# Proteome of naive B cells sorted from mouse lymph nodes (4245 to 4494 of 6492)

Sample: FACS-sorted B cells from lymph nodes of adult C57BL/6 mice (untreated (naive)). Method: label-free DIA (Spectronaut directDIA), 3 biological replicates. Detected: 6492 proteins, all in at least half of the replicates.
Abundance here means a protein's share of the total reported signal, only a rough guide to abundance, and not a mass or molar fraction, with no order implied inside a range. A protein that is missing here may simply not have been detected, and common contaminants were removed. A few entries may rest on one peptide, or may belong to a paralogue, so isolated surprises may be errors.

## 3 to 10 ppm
{"gene": "Abhd10", "accession": "Q6PE15", "protein": "Palmitoyl-protein thioesterase ABHD10, mitochondrial"}
{"gene": "Acot8", "accession": "P58137", "protein": "Acyl-coenzyme A thioesterase 8"}
{"gene": "Aff3", "accession": "P51827", "protein": "AF4/FMR2 family member 3"}
{"gene": "Akap11", "accession": "E9Q777", "protein": "E9A kinase (PRKA) anchor protein 11"}
{"gene": "Aldh3b1", "accession": "Q80VQ0", "protein": "Aldehyde dehydrogenase family 3 member B1"}
{"gene": "Alg1", "accession": "Q921Q3", "protein": "Chitobiosyldiphosphodolichol beta-mannosyltransferase"}
{"gene": "Alg9", "accession": "Q8VDI9", "protein": "Alpha-1,2-mannosyltransferase ALG9"}
{"gene": "Amacr", "accession": "O09174", "protein": "Alpha-methylacyl-CoA racemase"}
{"gene": "Ano10", "accession": "Q8BH79", "protein": "Anoctamin-10"}
{"gene": "Ap3m2", "accession": "Q8R2R9", "protein": "AP-3 complex subunit mu-2"}
{"gene": "Arl6ip4", "accession": "Q9JM93", "protein": "ADP-ribosylation factor-like protein 6-interacting protein 4"}
{"gene": "Armc6", "accession": "Q8BNU0", "protein": "Armadillo repeat-containing protein 6"}
{"gene": "Arrdc1", "accession": "Q99KN1", "protein": "Arrestin domain-containing protein 1"}
{"gene": "Asah1", "accession": "Q9WV54", "protein": "Acid ceramidase"}
{"gene": "Atg2b", "accession": "Q80XK6", "protein": "Autophagy-related protein 2 homolog B"}
{"gene": "B3gnt8", "accession": "Q8R3I9", "protein": "UDP-GlcNAc:betaGal beta-1,3-N-acetylglucosaminyltransferase 8"}
{"gene": "Banp", "accession": "Q8VBU8", "protein": "Protein BANP"}
{"gene": "Bend5", "accession": "Q8C6D4", "protein": "BEN domain-containing protein 5"}
{"gene": "Bloc1s1", "accession": "O55102", "protein": "Biogenesis of lysosome-related organelles complex 1 subunit 1"}
{"gene": "Bloc1s2", "accession": "Q9CWG9", "protein": "Biogenesis of lysosome-related organelles complex 1 subunit 2"}
{"gene": "Brms1", "accession": "Q99N20", "protein": "Breast cancer metastasis-suppressor 1 homolog"}
{"gene": "Brms1l", "accession": "Q3U1T3", "protein": "Breast cancer metastasis-suppressor 1-like protein"}
{"gene": "Bsg", "accession": "P18572", "protein": "Basigin"}
{"gene": "Camk2a", "accession": "P11798", "protein": "Calcium/calmodulin-dependent protein kinase type II subunit alpha"}
{"gene": "Camk2g", "accession": "Q923T9", "protein": "Calcium/calmodulin-dependent protein kinase type II subunit gamma"}
{"gene": "Cand2", "accession": "Q6ZQ73", "protein": "Cullin-associated NEDD8-dissociated protein 2"}
{"gene": "Cant1", "accession": "Q8VCF1", "protein": "Soluble calcium-activated nucleotidase 1"}
{"gene": "Cars2", "accession": "Q8BYM8", "protein": "Probable cysteine--tRNA ligase, mitochondrial"}
{"gene": "Casc3", "accession": "Q8K3W3", "protein": "Protein CASC3"}
{"gene": "Cbll1", "accession": "Q9JIY2", "protein": "E3 ubiquitin-protein ligase Hakai"}
{"gene": "Cbx7", "accession": "Q8VDS3", "protein": "Chromobox protein homolog 7"}
{"gene": "Cc2d1a", "accession": "Q8K1A6", "protein": "Coiled-coil and C2 domain-containing protein 1A"}
{"gene": "Ccdc71l", "accession": "E9Q4T4", "protein": "E9Q4Coiled-coil domain containing 71 like"}
{"gene": "Cdk6", "accession": "Q64261", "protein": "Cyclin-dependent kinase 6"}
{"gene": "Cdkal1", "accession": "Q91WE6", "protein": "Threonylcarbamoyladenosine tRNA methylthiotransferase"}
{"gene": "Cic", "accession": "Q924A2", "protein": "Protein capicua homolog"}
{"gene": "Cmtm6", "accession": "Q9CZ69", "protein": "CKLF-like MARVEL transmembrane domain-containing protein 6"}
{"gene": "Cnot8", "accession": "Q9D8X5", "protein": "CCR4-NOT transcription complex subunit 8"}
{"gene": "Cntrob", "accession": "Q8CB62", "protein": "Centrobin"}
{"gene": "Coa7", "accession": "Q921H9", "protein": "Cytochrome c oxidase assembly factor 7"}
{"gene": "Commd8", "accession": "Q9CZG3", "protein": "COMM domain-containing protein 8"}
{"gene": "Coq5", "accession": "Q9CXI0", "protein": "2-methoxy-6-polyprenyl-1,4-benzoquinol methylase, mitochondrial"}
{"gene": "Coq7", "accession": "P97478", "protein": "NADPH-dependent 3-demethoxyubiquinone 3-hydroxylase, mitochondrial"}
{"gene": "Cox20", "accession": "Q9D7J4", "protein": "Cytochrome c oxidase assembly protein COX20, mitochondrial"}
{"gene": "Custos", "accession": "Q3UY34", "protein": "Protein CUSTOS"}
{"gene": "Dctn5", "accession": "Q9QZB9", "protein": "Dynactin subunit 5"}
{"gene": "Dennd1b", "accession": "Q3U1T9", "protein": "DENN domain-containing protein 1B"}
{"gene": "Dennd6a", "accession": "Q8BH65", "protein": "Protein DENND6A"}
{"gene": "Dgcr8", "accession": "Q9EQM6", "protein": "Microprocessor complex subunit DGCR8"}
{"gene": "Dglucy", "accession": "Q8BH86", "protein": "D-glutamate cyclase, mitochondrial"}
{"gene": "Dhodh", "accession": "O35435", "protein": "Dihydroorotate dehydrogenase (quinone), mitochondrial"}
{"gene": "Dlg1", "accession": "Q811D0", "protein": "Disks large homolog 1"}
{"gene": "Dph1", "accession": "Q5NCQ5", "protein": "2-(3-amino-3-carboxypropyl)histidine synthase subunit 1"}
{"gene": "Ecsit", "accession": "Q9QZH6", "protein": "Evolutionarily conserved signaling intermediate in Toll pathway, mitochondrial"}
{"gene": "Eif4e2", "accession": "Q8BMB3", "protein": "Eukaryotic translation initiation factor 4E type 2"}
{"gene": "Entpd1", "accession": "P55772", "protein": "Ectonucleoside triphosphate diphosphohydrolase 1"}
{"gene": "Epg5", "accession": "Q80TA9", "protein": "Ectopic P granules protein 5 homolog"}
{"gene": "Ergic3", "accession": "Q9CQE7", "protein": "Endoplasmic reticulum-Golgi intermediate compartment protein 3"}
{"gene": "Eri3", "accession": "Q8C460", "protein": "ERI1 exoribonuclease 3"}
{"gene": "Eya3", "accession": "P97480", "protein": "Protein phosphatase EYA3"}
{"gene": "F5", "accession": "O88783", "protein": "Coagulation factor V"}
{"gene": "Fah", "accession": "P35505", "protein": "Fumarylacetoacetase"}
{"gene": "Fam98a", "accession": "Q3TJZ6", "protein": "Protein FAM98A"}
{"gene": "Fbxo3", "accession": "Q9DC63", "protein": "F-box only protein 3"}
{"gene": "Fiz1", "accession": "Q9WTJ4", "protein": "Flt3-interacting zinc finger protein 1"}
{"gene": "Fkbp11", "accession": "Q9D1M7", "protein": "Peptidyl-prolyl cis-trans isomerase FKBP11"}
{"gene": "Flot1", "accession": "O08917", "protein": "Flotillin-1"}
{"gene": "Flot2", "accession": "Q60634", "protein": "Flotillin-2"}
{"gene": "Foxk2", "accession": "Q3UCQ1", "protein": "Forkhead box protein K2"}
{"gene": "Fsaf1", "accession": "Q8CIL4", "protein": "40S small subunit processome assembly factor 1"}
{"gene": "Fxr2", "accession": "Q9WVR4", "protein": "RNA-binding protein FXR2"}
{"gene": "Ghdc", "accession": "Q99J23", "protein": "GH3 domain-containing protein"}
{"gene": "Gid8", "accession": "Q9D7M1", "protein": "Glucose-induced degradation protein 8 homolog"}
{"gene": "Gle1", "accession": "Q8R322", "protein": "mRNA export factor GLE1"}
{"gene": "Glipr2", "accession": "Q9CYL5", "protein": "Golgi-associated plant pathogenesis-related protein 1"}
{"gene": "Glmp", "accession": "Q9JHJ3", "protein": "Glycosylated lysosomal membrane protein"}
{"gene": "Glrx5", "accession": "Q80Y14", "protein": "Glutaredoxin-related protein 5, mitochondrial"}
{"gene": "Gon4l", "accession": "Q9DB00", "protein": "GON-4-like protein"}
{"gene": "Gpatch1", "accession": "Q9DBM1", "protein": "G patch domain-containing protein 1"}
{"gene": "Gstk1", "accession": "Q9DCM2", "protein": "Glutathione S-transferase kappa 1"}
{"gene": "H3c2", "accession": "P84228", "protein": "Histone H3.2"}
{"gene": "Haus3", "accession": "Q8QZX2", "protein": "HAUS augmin-like complex subunit 3"}
{"gene": "Heatr3", "accession": "Q8BQM4", "protein": "HEAT repeat-containing protein 3"}
{"gene": "Hk2", "accession": "O08528", "protein": "Hexokinase-2"}
{"gene": "Hps3", "accession": "Q91VB4", "protein": "BLOC-2 complex member HPS3"}
{"gene": "Icam1", "accession": "P13597", "protein": "Intercellular adhesion molecule 1"}
{"gene": "Igf2", "accession": "P09535", "protein": "Insulin-like growth factor 2"}
{"gene": "Ighv3-6", "accession": "P18531", "protein": "Ig heavy chain V region 3-6"}
{"gene": "Il4r", "accession": "P16382", "protein": "Interleukin-4 receptor subunit alpha"}
{"gene": "Imp4", "accession": "Q8VHZ7", "protein": "U3 small nucleolar ribonucleoprotein protein IMP4"}
{"gene": "Ing1", "accession": "Q9QXV3", "protein": "Inhibitor of growth protein 1"}
{"gene": "Ino80c", "accession": "Q8BHA0", "protein": "INO80 complex subunit C"}
{"gene": "Inpp5k", "accession": "Q8C5L6", "protein": "Inositol polyphosphate 5-phosphatase K"}
{"gene": "Ipo13", "accession": "Q8K0C1", "protein": "Importin-13"}
{"gene": "Itgb1", "accession": "P09055", "protein": "Integrin beta-1"}
{"gene": "Jakmip1", "accession": "Q8BVL9", "protein": "Janus kinase and microtubule-interacting protein 1"}
{"gene": "Jund", "accession": "P15066", "protein": "Transcription factor JunD"}
{"gene": "Kat5", "accession": "Q8CHK4", "protein": "Histone acetyltransferase KAT5"}
{"gene": "Kctd14", "accession": "A0A0U1RPG8", "protein": "A0A0U1Potassium channel tetramerisation domain containing 14"}
{"gene": "Kdm1b", "accession": "Q8CIG3", "protein": "Lysine-specific histone demethylase 1B"}
{"gene": "Kiaa2013", "accession": "Q91X21", "protein": "Uncharacterized protein KIAA2013"}
{"gene": "Klc2", "accession": "O88448", "protein": "Kinesin light chain 2"}
{"gene": "Lactb2", "accession": "Q99KR3", "protein": "Endoribonuclease LACTB2"}
{"gene": "Lamtor4", "accession": "Q8CF66", "protein": "Ragulator complex protein LAMTOR4"}
{"gene": "Lgals8", "accession": "Q9JL15", "protein": "Galectin-8"}
{"gene": "Llgl1", "accession": "Q80Y17", "protein": "Lethal(2) giant larvae protein homolog 1"}
{"gene": "Lpcat2", "accession": "Q8BYI6", "protein": "Lysophosphatidylcholine acyltransferase 2"}
{"gene": "Lrif1", "accession": "Q8CDD9", "protein": "Ligand-dependent nuclear receptor-interacting factor 1"}
{"gene": "Lrpap1", "accession": "P55302", "protein": "Alpha-2-macroglobulin receptor-associated protein"}
{"gene": "Lrrc57", "accession": "Q9D1G5", "protein": "Leucine-rich repeat-containing protein 57"}
{"gene": "Lrrk1", "accession": "Q3UHC2", "protein": "Leucine-rich repeat serine/threonine-protein kinase 1"}
{"gene": "Lsm5", "accession": "P62322", "protein": "U6 snRNA-associated Sm-like protein LSm5"}
{"gene": "Ly6e", "accession": "Q64253", "protein": "Lymphocyte antigen 6E"}
{"gene": "Maip1", "accession": "Q8BHE8", "protein": "m-AAA protease-interacting protein 1, mitochondrial"}
{"gene": "Man2b1", "accession": "O09159", "protein": "Lysosomal alpha-mannosidase"}
{"gene": "Map3k3", "accession": "Q61084", "protein": "Mitogen-activated protein kinase kinase kinase 3"}
{"gene": "Map3k7", "accession": "Q62073", "protein": "Mitogen-activated protein kinase kinase kinase 7"}
{"gene": "Map7d1", "accession": "A2AJI0", "protein": "MAP7 domain-containing protein 1"}
{"gene": "Mapk11", "accession": "Q9WUI1", "protein": "Mitogen-activated protein kinase 11"}
{"gene": "Mcrs1", "accession": "Q99L90", "protein": "Microspherule protein 1"}
{"gene": "Med20", "accession": "Q9R0X0", "protein": "Mediator of RNA polymerase II transcription subunit 20"}
{"gene": "Med27", "accession": "Q9DB40", "protein": "Mediator of RNA polymerase II transcription subunit 27"}
{"gene": "Med8", "accession": "Q9D7W5", "protein": "Mediator of RNA polymerase II transcription subunit 8"}
{"gene": "Micu2", "accession": "Q8CD10", "protein": "Calcium uptake protein 2, mitochondrial"}
{"gene": "Mob1a", "accession": "Q921Y0", "protein": "MOB kinase activator 1A"}
{"gene": "Mpc2", "accession": "Q9D023", "protein": "Mitochondrial pyruvate carrier 2"}
{"gene": "Mrgbp", "accession": "Q9DAT2", "protein": "MRG/MORF4L-binding protein"}
{"gene": "Mrpl10", "accession": "Q3TBW2", "protein": "Large ribosomal subunit protein uL10m"}
{"gene": "Mrpl17", "accession": "Q9D8P4", "protein": "Large ribosomal subunit protein bL17m"}
{"gene": "Mrpl27", "accession": "Q99N92", "protein": "Large ribosomal subunit protein bL27m"}
{"gene": "Mrpl55", "accession": "Q9CZ83", "protein": "Large ribosomal subunit protein mL55"}
{"gene": "Mrps18b", "accession": "Q99N84", "protein": "Small ribosomal subunit protein mS40"}
{"gene": "Mrps2", "accession": "Q924T2", "protein": "Small ribosomal subunit protein uS2m"}
{"gene": "Mrps21", "accession": "P58059", "protein": "Small ribosomal subunit protein bS21m"}
{"gene": "Mrps6", "accession": "P58064", "protein": "Small ribosomal subunit protein bS6m"}
{"gene": "Msto1", "accession": "Q2YDW2", "protein": "Protein misato homolog 1"}
{"gene": "mt-Co3", "accession": "P00416", "protein": "Cytochrome c oxidase subunit 3"}
{"gene": "Mtmr9", "accession": "Q9Z2D0", "protein": "Myotubularin-related protein 9"}
{"gene": "Mzt2", "accession": "Q9CQ25", "protein": "Mitotic-spindle organizing protein 2"}
{"gene": "Ncoa2", "accession": "Q61026", "protein": "Nuclear receptor coactivator 2"}
{"gene": "Ncoa6", "accession": "Q9JL19", "protein": "Nuclear receptor coactivator 6"}
{"gene": "Ndufaf4", "accession": "Q9D1H6", "protein": "NADH dehydrogenase [ubiquinone] 1 alpha subcomplex assembly factor 4"}
{"gene": "Ndufb8", "accession": "Q9D6J5", "protein": "NADH dehydrogenase [ubiquinone] 1 beta subcomplex subunit 8, mitochondrial"}
{"gene": "Nkap", "accession": "Q9D0F4", "protein": "NF-kappa-B-activating protein"}
{"gene": "Nsun6", "accession": "Q7TS68", "protein": "tRNA (cytosine(72)-C(5))-methyltransferase NSUN6"}
{"gene": "Ntmt1", "accession": "Q8R2U4", "protein": "N-terminal Xaa-Pro-Lys N-methyltransferase 1"}
{"gene": "Nubpl", "accession": "Q9CWD8", "protein": "Iron-sulfur cluster transfer protein NUBPL"}
{"gene": "Nudt9", "accession": "Q8BVU5", "protein": "ADP-ribose pyrophosphatase, mitochondrial"}
{"gene": "Orc3", "accession": "Q9JK30", "protein": "Origin recognition complex subunit 3"}
{"gene": "Os9", "accession": "Q8K2C7", "protein": "Protein OS-9"}
{"gene": "Otud6b", "accession": "Q8K2H2", "protein": "Deubiquitinase OTUD6B"}
{"gene": "P04940", "accession": "P04940", "protein": "Ig kappa chain V-VI region NQ2-17.4.1"}
{"gene": "Pde6d", "accession": "O55057", "protein": "Retinal rod rhodopsin-sensitive cGMP 3',5'-cyclic phosphodiesterase subunit delta"}
{"gene": "Pdlim7", "accession": "Q3TJD7", "protein": "PDZ and LIM domain protein 7"}
{"gene": "Pdxp", "accession": "P60487", "protein": "Chronophin"}
{"gene": "Pex11b", "accession": "Q9Z210", "protein": "Peroxisomal membrane protein 11B"}
{"gene": "Pigb", "accession": "Q9JJQ0", "protein": "GPI alpha-1,2-mannosyltransferase 3"}
{"gene": "Plbd2", "accession": "Q3TCN2", "protein": "Putative phospholipase B-like 2"}
{"gene": "Plekhm1", "accession": "Q7TSI1", "protein": "Pleckstrin homology domain-containing family M member 1"}
{"gene": "Pola1", "accession": "P33609", "protein": "DNA polymerase alpha catalytic subunit"}
{"gene": "Polr1d", "accession": "P97304", "protein": "DNA-directed RNA polymerases I and III subunit RPAC2"}
{"gene": "Polr1f", "accession": "Q78WZ7", "protein": "DNA-directed RNA polymerase I subunit RPA43"}
{"gene": "Polr1g", "accession": "Q76KJ5", "protein": "DNA-directed RNA polymerase I subunit RPA34"}
{"gene": "Polr2d", "accession": "Q9D7M8", "protein": "DNA-directed RNA polymerase II subunit RPB4"}
{"gene": "Polr3e", "accession": "Q9CZT4", "protein": "DNA-directed RNA polymerase III subunit RPC5"}
{"gene": "Ppfia1", "accession": "B2RXQ2", "protein": "B2Ppfia1 protein"}
{"gene": "Ppt1", "accession": "O88531", "protein": "Palmitoyl-protein thioesterase 1"}
{"gene": "Prim1", "accession": "P20664", "protein": "DNA primase small subunit"}
{"gene": "Psen1", "accession": "P49769", "protein": "Presenilin-1"}
{"gene": "Ptdss1", "accession": "Q99LH2", "protein": "Phosphatidylserine synthase 1"}
{"gene": "Ptpn12", "accession": "P35831", "protein": "Tyrosine-protein phosphatase non-receptor type 12"}
{"gene": "Ptpn18", "accession": "Q61152", "protein": "Tyrosine-protein phosphatase non-receptor type 18"}
{"gene": "Ptpra", "accession": "P18052", "protein": "Receptor-type tyrosine-protein phosphatase alpha"}
{"gene": "Pxdc1", "accession": "Q8JZU6", "protein": "PX domain-containing protein 1"}
{"gene": "Q3U6N9", "accession": "Q3U6N9", "protein": "UPF0488 protein C8orf33 homolog"}
{"gene": "Q9CRC3", "accession": "Q9CRC3", "protein": "UPF0235 protein C15orf40 homolog"}
{"gene": "Q9CRW3", "accession": "Q9CRW3", "protein": "UPF0538 protein C2orf76 homolog"}
{"gene": "Rab19", "accession": "P35294", "protein": "Ras-related protein Rab-19"}
{"gene": "Rab27a", "accession": "Q9ERI2", "protein": "Ras-related protein Rab-27A"}
{"gene": "Rabl6", "accession": "Q5U3K5", "protein": "Rab-like protein 6"}
{"gene": "Rad1", "accession": "Q9QWZ1", "protein": "Cell cycle checkpoint protein RAD1"}
{"gene": "Raf1", "accession": "Q99N57", "protein": "RAF proto-oncogene serine/threonine-protein kinase"}
{"gene": "Rai1", "accession": "Q61818", "protein": "Retinoic acid-induced protein 1"}
{"gene": "Rasal1", "accession": "Q9Z268", "protein": "RasGAP-activating-like protein 1"}
{"gene": "Rasgrp3", "accession": "Q6NZH9", "protein": "Q69MKIAA0846 protein"}
{"gene": "Rbks", "accession": "Q8R1Q9", "protein": "Ribokinase"}
{"gene": "Rnaset2a/Rnaset2b", "accession": "C0HKG5", "protein": "Ribonuclease T2-A"}
{"gene": "Rnf7", "accession": "Q9WTZ1", "protein": "RING-box protein 2"}
{"gene": "Rpp14", "accession": "Q9CQH8", "protein": "Ribonuclease P protein subunit p14"}
{"gene": "Rrp1b", "accession": "Q91YK2", "protein": "Ribosomal RNA processing protein 1 homolog B"}
{"gene": "Rrp36", "accession": "Q3UFY0", "protein": "Ribosomal RNA processing protein 36 homolog"}
{"gene": "S100a13", "accession": "P97352", "protein": "Protein S100-A13"}
{"gene": "S100a4", "accession": "P07091", "protein": "Protein S100-A4"}
{"gene": "Sap30", "accession": "O88574", "protein": "Histone deacetylase complex subunit SAP30"}
{"gene": "Scrn3", "accession": "Q3TMH2", "protein": "Secernin-3"}
{"gene": "Sde2", "accession": "Q8K1J5", "protein": "Splicing regulator SDE2"}
{"gene": "Sec24a", "accession": "Q3U2P1", "protein": "Protein transport protein Sec24A"}
{"gene": "Serinc3", "accession": "Q9QZI9", "protein": "Serine incorporator 3"}
{"gene": "Sfr1", "accession": "Q8BP27", "protein": "Swi5-dependent recombination DNA repair protein 1 homolog"}
{"gene": "Shprh", "accession": "Q7TPQ3", "protein": "E3 ubiquitin-protein ligase SHPRH"}
{"gene": "Slc25a10", "accession": "Q9QZD8", "protein": "Mitochondrial dicarboxylate carrier"}
{"gene": "Slc25a53", "accession": "A2AF28", "protein": "A2Solute carrier family 25, member 53"}
{"gene": "Slmap", "accession": "Q3URD3", "protein": "Sarcolemmal membrane-associated protein"}
{"gene": "Smad4", "accession": "P97471", "protein": "Mothers against decapentaplegic homolog 4"}
{"gene": "Srpk3", "accession": "Q9Z0G2", "protein": "SRSF protein kinase 3"}
{"gene": "Ssh1", "accession": "Q76I79", "protein": "Protein phosphatase Slingshot homolog 1"}
{"gene": "Stx16", "accession": "Q8BVI5", "protein": "Syntaxin-16"}
{"gene": "Stxbp5", "accession": "Q8K400", "protein": "Syntaxin-binding protein 5"}
{"gene": "Suox", "accession": "Q8R086", "protein": "Sulfite oxidase, mitochondrial"}
{"gene": "Supt20h", "accession": "Q7TT00", "protein": "Transcription factor SPT20 homolog"}
{"gene": "Surf2", "accession": "P09926", "protein": "Surfeit locus protein 2"}
{"gene": "Syne1", "accession": "Q6ZWR6", "protein": "Nesprin-1"}
{"gene": "Taco1", "accession": "Q8K0Z7", "protein": "Translational activator of cytochrome c oxidase 1"}
{"gene": "Taf10", "accession": "Q8K0H5", "protein": "Transcription initiation factor TFIID subunit 10"}
{"gene": "Tank", "accession": "P70347", "protein": "TRAF family member-associated NF-kappa-B activator"}
{"gene": "Tcf25", "accession": "Q8R3L2", "protein": "Ribosome quality control complex subunit TCF25"}
{"gene": "Tdp1", "accession": "Q8BJ37", "protein": "Tyrosyl-DNA phosphodiesterase 1"}
{"gene": "Tdp2", "accession": "Q9JJX7", "protein": "Tyrosyl-DNA phosphodiesterase 2"}
{"gene": "Tgfb1", "accession": "P04202", "protein": "Transforming growth factor beta-1 proprotein"}
{"gene": "Tgs1", "accession": "Q923W1", "protein": "Trimethylguanosine synthase"}
{"gene": "Thg1l", "accession": "Q9CY52", "protein": "Probable tRNA(His) guanylyltransferase"}
{"gene": "Thyn1", "accession": "Q91YJ3", "protein": "Thymocyte nuclear protein 1"}
{"gene": "Timm10", "accession": "P62073", "protein": "Mitochondrial import inner membrane translocase subunit Tim10"}
{"gene": "Tmem201", "accession": "A2A8U2", "protein": "Transmembrane protein 201"}
{"gene": "Tmt1a", "accession": "Q5K4Q9", "protein": "Q5K4AAM-B protein"}
{"gene": "Tnip2", "accession": "Q99JG7", "protein": "TNFAIP3-interacting protein 2"}
{"gene": "Tnk2", "accession": "O54967", "protein": "Activated CDC42 kinase 1"}
{"gene": "Tnrc6b", "accession": "Q8BKI2", "protein": "Trinucleotide repeat-containing gene 6B protein"}
{"gene": "Tomm40l", "accession": "Q9CZR3", "protein": "Mitochondrial import receptor subunit TOM40B"}
{"gene": "Trafd1", "accession": "Q3UDK1", "protein": "TRAF-type zinc finger domain-containing protein 1"}
{"gene": "Trnau1ap", "accession": "Q80VC6", "protein": "tRNA selenocysteine 1-associated protein 1"}
{"gene": "Ttc33", "accession": "Q9D6K7", "protein": "Tetratricopeptide repeat protein 33"}
{"gene": "Ttc4", "accession": "Q8R3H9", "protein": "Tetratricopeptide repeat protein 4"}
{"gene": "Ube2g1", "accession": "P62254", "protein": "Ubiquitin-conjugating enzyme E2 G1"}
{"gene": "Ube2g2", "accession": "P60605", "protein": "Ubiquitin-conjugating enzyme E2 G2"}
{"gene": "Ube2j1", "accession": "Q9JJZ4", "protein": "Ubiquitin-conjugating enzyme E2 J1"}
{"gene": "Unc119", "accession": "Q9Z2R6", "protein": "Protein unc-119 homolog A"}
{"gene": "Usp16", "accession": "Q99LG0", "protein": "Ubiquitin carboxyl-terminal hydrolase 16"}
{"gene": "Wdr45", "accession": "Q91VM3", "protein": "WD repeat domain phosphoinositide-interacting protein 4"}
{"gene": "Wdr59", "accession": "Q8C0M0", "protein": "GATOR2 complex protein WDR59"}
{"gene": "Xxylt1", "accession": "Q3U4G3", "protein": "Xyloside xylosyltransferase 1"}
{"gene": "Zbtb11", "accession": "G5E8B9", "protein": "Zinc finger and BTB domain-containing protein 11"}
{"gene": "Zc3h12d", "accession": "Q8BIY3", "protein": "Probable ribonuclease ZC3H12D"}
{"gene": "Zcchc17", "accession": "Q9ESX4", "protein": "Zinc finger CCHC domain-containing protein 17"}
{"gene": "Zdhhc20", "accession": "Q5Y5T1", "protein": "Palmitoyltransferase ZDHHC20"}
{"gene": "Zfand1", "accession": "Q8BFR6", "protein": "AN1-type zinc finger protein 1"}
{"gene": "Zfp292", "accession": "Q9Z2U2", "protein": "Zinc finger protein 292"}
{"gene": "Znf668", "accession": "Q8K2R5", "protein": "Zinc finger protein 668"}
{"gene": "Znf771", "accession": "Q8BJ90", "protein": "Zinc finger protein 771"}
{"gene": "Znf787", "accession": "Q8BIF9", "protein": "Zinc finger protein 787"}